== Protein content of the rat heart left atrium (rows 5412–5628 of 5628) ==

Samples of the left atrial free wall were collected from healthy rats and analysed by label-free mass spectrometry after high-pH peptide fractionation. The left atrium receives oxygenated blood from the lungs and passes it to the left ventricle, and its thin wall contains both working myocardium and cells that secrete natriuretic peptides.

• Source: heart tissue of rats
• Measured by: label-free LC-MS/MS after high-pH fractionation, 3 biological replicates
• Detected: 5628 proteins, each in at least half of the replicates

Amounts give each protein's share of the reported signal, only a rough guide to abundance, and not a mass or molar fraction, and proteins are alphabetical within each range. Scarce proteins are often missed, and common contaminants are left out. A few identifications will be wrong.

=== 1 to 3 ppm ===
• Akap17a, A kinase (PRKA) anchor protein 17A [ENSRNOP00000032594]
• Amz2, archaelysin family metallopeptidase 2 [ENSRNOP00000000263]
• Arhgef11, Rho guanine nucleotide exchange factor (GEF) 11 [ENSRNOP00000020717]
• Borcs6, BLOC-1-related complex subunit 6 [Q66H43]
• Cd276, Cd276 molecule [ENSRNOP00000049249]
• Cpne6, copine VI (neuronal) [ENSRNOP00000024978]
• Elp5, elongator acetyltransferase complex subunit 5 [ENSRNOP00000035345]
• ENSRNOG00000050567, N-acetyltransferase domain containing 1 [ENSRNOP00000064443]
• Ggact, gamma-glutamylamine cyclotransferase [ENSRNOP00000000118]
• Gnaz, Guanine nucleotide-binding protein G(z) subunit alpha [P19627]
• Lancl3, LanC lantibiotic synthetase component C-like 3 (bacterial) [ENSRNOP00000005042]
• Map4k4, mitogen-activated protein kinase kinase kinase kinase 4 [ENSRNOP00000019180]
• Mcm3, minichromosome maintenance complex component 3 [ENSRNOP00000017081]
• Ndrg3, Uncharacterized protein [ENSRNOP00000000015]
• P2rx5, P2X purinoceptor 5 [P51578]
• Pde1b, Dual specificity calcium/calmodulin-dependent 3',5'-cyclic nucleotide phosphodiesterase 1B [Q01066]
• Plcg2, phospholipase C, gamma 2 [ENSRNOP00000018678]
• Pole4, polymerase (DNA-directed), epsilon 4, accessory subunit [ENSRNOP00000058863]
• Pten, Phosphatidylinositol 3,4,5-trisphosphate 3-phosphatase and dual-specificity protein phosphatase PTEN [O54857]
• R3hdm2, R3H domain containing 2 [ENSRNOP00000046983]
• Rab43, Ras-related protein Rab-43 [Q53B90]
• RGD1560129, protein FAM122B-like [ENSRNOP00000060417]
• RGD1560833, MKL/myocardin-like 2 [ENSRNOP00000066043]
• Rgma, repulsive guidance molecule family member A [ENSRNOP00000061067]
• Tbc1d10b, TBC1 domain family, member 10b [ENSRNOP00000023705]
• Tmem168, transmembrane protein 168 [ENSRNOP00000009450]
• Tmem259, transmembrane protein 259 [ENSRNOP00000017245]
• Ttc5, Tetratricopeptide repeat protein 5 [Q5BK48]
• Tusc3, tumor suppressor candidate 3 [ENSRNOP00000017452]
• Wapal, wings apart-like homolog (Drosophila) [ENSRNOP00000057497]
• Wdr20, WD repeat domain 20 [ENSRNOP00000009709]
• Zc3h14, zinc finger CCCH type containing 14 [ENSRNOP00000047580]
• Zcchc11, zinc finger, CCHC domain containing 11 [ENSRNOP00000030200]
• Zfp598, zinc finger protein 598 [ENSRNOP00000060223]

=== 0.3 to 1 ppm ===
• Abcc8, ATP-binding cassette sub-family C member 8 [Q09429]
• Abcg3, ATP-binding cassette, subfamily G (WHITE), member 3 [ENSRNOP00000024972]
• Abtb2, ankyrin repeat and BTB (POZ) domain containing 2 [ENSRNOP00000038218]
• Accs, 1-aminocyclopropane-1-carboxylate synthase homolog (Arabidopsis)(non-functional) [ENSRNOP00000046777]
• Adarb1, adenosine deaminase, RNA-specific, B1 [ENSRNOP00000001642]
• Agpat2, 1-acylglycerol-3-phosphate O-acyltransferase 2 [ENSRNOP00000026408]
• Akt3, v-akt murine thymoma viral oncogene homolog 3 [ENSRNOP00000054688]
• Alox5, arachidonate 5-lipoxygenase [ENSRNOP00000017633]
• Arhgap12, Rho GTPase activating protein 12 [ENSRNOP00000024022]
• Asb9, ankyrin repeat and SOCS box-containing 11 [ENSRNOP00000004693]
• Asns, Asparagine synthetase [glutamine-hydrolyzing] [P49088]
• Asnsd1, asparagine synthetase domain containing 1 [ENSRNOP00000056002]
• Ass1, argininosuccinate synthase 1 [ENSRNOP00000012075]
• Atg2a, autophagy related 2A [ENSRNOP00000028546]
• Atm, ATM serine/threonine kinase [ENSRNOP00000045529]
• Bbs1, Bardet-Biedl syndrome 1 [ENSRNOP00000026915]
• Bcl7b, B-cell CLL/lymphoma 7B [ENSRNOP00000046167]
• Birc2, baculoviral IAP repeat-containing 2 [ENSRNOP00000014560]
• Bloc1s4, biogenesis of lysosomal organelles complex-1, subunit 4, cappuccino [ENSRNOP00000008127]
• Camsap2, Calmodulin-regulated spectrin-associated protein 2 [D4AEC2]
• Cant1, Soluble calcium-activated nucleotidase 1 [Q8K4Y7]
• Carns1, carnosine synthase 1 [ENSRNOP00000062149]
• Casc3, cancer susceptibility candidate 3 [ENSRNOP00000013204]
• Ccdc102a, coiled-coil domain containing 102A [ENSRNOP00000035778]
• Ccdc147, coiled-coil domain containing 147 [ENSRNOP00000068208]
• Ccdc28a, coiled-coil domain containing 28A [ENSRNOP00000058469]
• Ccdc69, coiled-coil domain containing 69 [ENSRNOP00000037400]
• Ccndbp1, cyclin D-type binding-protein 1 [ENSRNOP00000015472]
• Ccnk, cyclin K [ENSRNOP00000053998]
• Cetn2, centrin, EF-hand protein, 2 [ENSRNOP00000061564]
• Cic, capicua transcriptional repressor [ENSRNOP00000054275]
• Cidea, cell death-inducing DFFA-like effector a [ENSRNOP00000024968]
• Cpxm1, carboxypeptidase X (M14 family), member 1 [ENSRNOP00000028818]
• Crtc2, CREB regulated transcription coactivator 2 [ENSRNOP00000021700]
• Dcbld2, discoidin, CUB and LCCL domain containing 2 [ENSRNOP00000002251]
• Ddr1, discoidin domain receptor tyrosine kinase 1 [ENSRNOP00000001102]
• Dnmt1, DNA (cytosine-5-)-methyltransferase 1 [ENSRNOP00000063831]
• Dtnb, dystrobrevin, beta [ENSRNOP00000057536]
• Eif1ad, Probable RNA-binding protein EIF1AD [Q5RKI6]
• Eif5a2, eukaryotic translation initiation factor 5A2 [ENSRNOP00000015779]
• Elmsan1, ELM2 and Myb/SANT-like domain containing 1 [ENSRNOP00000014158]
• ENSRNOG00000028664, Rho GTPase activating protein 35 [ENSRNOP00000030497]
• ENSRNOG00000050530, RUN and FYVE domain-containing protein 2-like [ENSRNOP00000035383]
• ENSRNOG00000050788, ATP synthase subunit alpha, mitochondrial-like [ENSRNOP00000064219]
• ENSRNOG00000050829, Uncharacterized protein [ENSRNOP00000066501]
• Exosc3, exosome component 3 [ENSRNOP00000016582]
• Ext2, exostosin glycosyltransferase 2 [ENSRNOP00000012161]
• Fam160a2, family with sequence similarity 160, member A2 [ENSRNOP00000023502]
• Fam189a2, family with sequence similarity 189, member A2 [ENSRNOP00000030469]
• Fam89b, Leucine repeat adapter protein 25 [Q566R4]
• Fat1, FAT atypical cadherin 1 [ENSRNOP00000061869]
• Fbxl22, F-box and leucine-rich repeat protein 22 [ENSRNOP00000023810]
• Fdft1, Squalene synthase [Q02769]
• Fmod, fibromodulin [ENSRNOP00000004382]
• Foxj2, forkhead box J2 [ENSRNOP00000062121]
• Fras1, Fraser extracellular matrix complex subunit 1 [ENSRNOP00000002814]
• Fuk, fucokinase [ENSRNOP00000062501]
• Gas7, growth arrest specific 7 [ENSRNOP00000067551]
• Gemin5, gem (nuclear organelle) associated protein 5 [ENSRNOP00000050493]
• Ghr, Growth hormone receptor [P16310]
• Glurr, Uncharacterized protein [ENSRNOP00000054052]
• Gpatch11, G patch domain containing 11 [ENSRNOP00000031805]
• Gtf3c5, general transcription factor IIIC, polypeptide 5 [ENSRNOP00000015068]
• Hcfc2, host cell factor C2 [ENSRNOP00000014951]
• Helb, helicase (DNA) B [ENSRNOP00000029882]
• Hmg20a, high mobility group 20A [ENSRNOP00000022976]
• Immp2l, IMP2 inner mitochondrial membrane peptidase-like (S. cerevisiae) [ENSRNOP00000064194]
• Irs1, insulin receptor substrate 1 [ENSRNOP00000019579]
• Islr, immunoglobulin superfamily containing leucine-rich repeat [ENSRNOP00000067644]
• Josd2, Josephin domain containing 2 [ENSRNOP00000026379]
• Kctd10, potassium channel tetramerization domain containing 10 [ENSRNOP00000065635]
• Lacc1, laccase (multicopper oxidoreductase) domain containing 1 [ENSRNOP00000036081]
• Lcat, lecithin cholesterol acyltransferase [ENSRNOP00000026583]
• Lig4, ligase IV, DNA, ATP-dependent [ENSRNOP00000019615]
• Lnx2, ligand of numb-protein X 2 [ENSRNOP00000001263]
• Lrrc17, leucine rich repeat containing 17 [ENSRNOP00000017103]
• Lrrc8d, leucine rich repeat containing 8 family, member D [ENSRNOP00000002888]
• Ltbp3, latent transforming growth factor beta binding protein 3 [ENSRNOP00000028262]
• Lysmd3, LysM and putative peptidoglycan-binding domain-containing protein 3 [Q5M836]
• Malsu1, mitochondrial assembly of ribosomal large subunit 1 [ENSRNOP00000011971]
• Mamdc2, Uncharacterized protein [ENSRNOP00000064551]
• Man1c1, mannosidase, alpha, class 1C, member 1 [ENSRNOP00000022956]
• Map3k7, Mitogen-activated protein kinase kinase kinase 7 [P0C8E4]
• Mapk7, mitogen-activated protein kinase 7-like [ENSRNOP00000064205]
• Mblac2, metallo-beta-lactamase domain containing 2 [ENSRNOP00000021756]
• Mboat7, lysophospholipid acyltransferase 7-like [ENSRNOP00000067213]
• Mgme1, mitochondrial genome maintenance exonuclease 1 [ENSRNOP00000034141]
• Mgmt, O-6-methylguanine-DNA methyltransferase [ENSRNOP00000021537]
• Mgrn1, mahogunin ring finger 1, E3 ubiquitin protein ligase [ENSRNOP00000004416]
• Mlf2, myeloid leukemia factor 2 [ENSRNOP00000022467]
• Morc3, MORC family CW-type zinc finger 3 [ENSRNOP00000067908]
• Mphosph6, M phase phosphoprotein 6 [ENSRNOP00000067833]
• Mrpl35, mitochondrial ribosomal protein L35 [ENSRNOP00000012021]
• Myo6, myosin VI [ENSRNOP00000016428]
• Myom3, myomesin 3 [ENSRNOP00000045729]
• N4bp1, Nedd4 binding protein 1 [ENSRNOP00000042818]
• Naa16, N(alpha)-acetyltransferase 16, NatA auxiliary subunit [ENSRNOP00000067183]
• Naa20, N(alpha)-acetyltransferase 20, NatB catalytic subunit [ENSRNOP00000014047]
• Nbn, nibrin [ENSRNOP00000012377]
• Ncbp2, nuclear cap binding protein subunit 2 [ENSRNOP00000066677]
• Nfkbia, NF-kappa-B inhibitor alpha [Q63746]
• Nkx2-5, NK2 homeobox 5 [ENSRNOP00000028155]
• Nod1, nucleotide-binding oligomerization domain containing 1 [ENSRNOP00000014324]
• Nol9, nucleolar protein 9 [ENSRNOP00000013535]
• Nop2, NOP2 nucleolar protein [ENSRNOP00000024938]
• Notch1, Neurogenic locus notch homolog protein 1 [Q07008]
• Nrm, Nurim [Q6MG14]
• Ociad2, OCIA domain containing 2 [ENSRNOP00000002991]
• Paxbp1, PAX3 and PAX7 binding protein 1 [ENSRNOP00000002800]
• Pcdhgc3, protocadherin gamma subfamily A, 12 [ENSRNOP00000026947]
• Phospho2, Pyridoxal phosphate phosphatase PHOSPHO2 [Q66HC4]
• Pigu, GPI-anchor transamidase component PIGU [Q8CHJ1]
• Plcl2, phospholipase C-like 2 [ENSRNOP00000018146]
• Pld4, phospholipase D family, member 4 [ENSRNOP00000032119]
• Ppil4, peptidylprolyl isomerase (cyclophilin)-like 4 [ENSRNOP00000021437]
• Ppm1h, Protein phosphatase 1H [Q5M821]
• Prcp, prolylcarboxypeptidase (angiotensinase C) [ENSRNOP00000014271]
• Prkci, Protein kinase C iota type [F1M7Y5]
• Prps2, phosphoribosyl pyrophosphate synthetase 2 [ENSRNOP00000005615]
• Ptpn7, Tyrosine-protein phosphatase non-receptor type 7 [P49445]
• Pxk, PX domain-containing protein kinase-like protein [Q4FZZ1]
• Pxylp1, 2-phosphoxylose phosphatase 1 [Q66H78]
• R3hcc1, R3H domain and coiled-coil containing 1 [ENSRNOP00000022706]
• Rab32, RAB32, member RAS oncogene family [ENSRNOP00000019121]
• Rbm27, RNA binding motif protein 27 [ENSRNOP00000035970]
• Rbpj, recombination signal binding protein for immunoglobulin kappa J region [ENSRNOP00000065485]
• Rcor1, REST corepressor 1-like [ENSRNOP00000010676]
• Rem1, RAS (RAD and GEM)-like GTP-binding 1 [ENSRNOP00000010149]
• RGD1307554, similar to CG16812-PA [ENSRNOP00000024829]
• Rhod, ras homolog family member D [ENSRNOP00000026092]
• Riox2 [ENSRNOP00000002285]
• Rnd3, Rho-related GTP-binding protein RhoE [Q6SA80]
• Rpp40, ribonuclease P/MRP 40 subunit [ENSRNOP00000062962]
• Rprd2, regulation of nuclear pre-mRNA domain containing 2 [ENSRNOP00000065866]
• Rpusd4, Pseudouridylate synthase RPUSD4, mitochondrial [Q4QQT0]
• Rtfdc1, replication termination factor 2 domain containing 1 [ENSRNOP00000006884]
• Saraf, store-operated calcium entry-associated regulatory factor [ENSRNOP00000016792]
• Shb, Src homology 2 domain containing adaptor protein B [ENSRNOP00000015338]
• She, Src homology 2 domain containing E [ENSRNOP00000028225]
• Shtn1, similar to 4930506M07Rik protein [ENSRNOP00000061843]
• Slc33a1, Acetyl-coenzyme A transporter 1 [Q6AYY8]
• Slc38a3, Sodium-coupled neutral amino acid transporter 3 [Q9JHZ9]
• Snx30, sorting nexin family member 30 [ENSRNOP00000056176]
• Spats2, spermatogenesis associated, serine-rich 2 [ENSRNOP00000039026]
• Srsf9, Serine/arginine-rich splicing factor 9 [Q5PPI1]
• Ssh1, slingshot protein phosphatase 1 [ENSRNOP00000039607]
• Ston1, stonin 1 [ENSRNOP00000022370]
• Sumf2, sulfatase modifying factor 2 [ENSRNOP00000001224]
• Sv2c, Synaptic vesicle glycoprotein 2C [Q9Z2I6]
• Tanc2, tetratricopeptide repeat, ankyrin repeat and coiled-coil containing 2 [ENSRNOP00000052007]
• Tarbp2, RISC-loading complex subunit TARBP2 [Q3SWU0]
• Tcf25, transcription factor 25 (basic helix-loop-helix) [ENSRNOP00000048508]
• Tcp11l1, t-complex 11, testis-specific-like 1 [ENSRNOP00000057060]
• Tfb1m, transcription factor B1, mitochondrial [ENSRNOP00000022397]
• Tgfb1, Transforming growth factor beta-1 proprotein [P17246]
• Thbs3, thrombospondin 3 [ENSRNOP00000027841]
• Thoc5, THO complex 5 [ENSRNOP00000011281]
• Tinagl1, tubulointerstitial nephritis antigen-like 1 [ENSRNOP00000018464]
• Tmem192, transmembrane protein 192 [ENSRNOP00000050426]
• Tmem57, transmembrane protein 57 [ENSRNOP00000029925]
• Tox4, TOX high mobility group box family member 4 [ENSRNOP00000017476]
• Trim16, tripartite motif-containing 16 [ENSRNOP00000063404]
• Trmt61a, tRNA (adenine(58)-N(1))-methyltransferase catalytic subunit TRMT61A [Q6AY46]
• Trub2, TruB pseudouridine (psi) synthase family member 2 [ENSRNOP00000063203]
• Ttc33, tetratricopeptide repeat domain 33 [ENSRNOP00000017666]
• Ttc4, tetratricopeptide repeat domain 4 [ENSRNOP00000010229]
• Tyk2, tyrosine kinase 2 [ENSRNOP00000048018]
• Uba7, ubiquitin-like modifier activating enzyme 7 [ENSRNOP00000062984]
• Ubr7, ubiquitin protein ligase E3 component n-recognin 7 (putative) [ENSRNOP00000010738]
• Usf2, upstream transcription factor 2, c-fos interacting [ENSRNOP00000028550]
• Usp38, ubiquitin specific peptidase 38 [ENSRNOP00000031071]
• Uvrag, UV radiation resistance associated gene [ENSRNOP00000022176]
• Wbp4, WW domain binding protein 4 [ENSRNOP00000015605]
• Wdfy2, WD repeat and FYVE domain containing 2 [ENSRNOP00000061576]
• Wdr33, WD repeat domain 33 [ENSRNOP00000017075]
• Wdr45, WD repeat domain 45 [ENSRNOP00000013369]
• Wdr47, WD repeat domain 47 [ENSRNOP00000052715]
• Xiap, E3 ubiquitin-protein ligase XIAP [Q9R0I6]
• Ybx2, Y box binding protein 2 [ENSRNOP00000023003]
• Zeb2, zinc finger E-box binding homeobox 2 [ENSRNOP00000006350]
• Zfyve21, zinc finger, FYVE domain containing 21 [ENSRNOP00000059837]
• Zhx3, Zinc fingers and homeoboxes protein 3 [Q80Z36]
• Zmynd8, zinc finger, MYND-type containing 8 [ENSRNOP00000061219]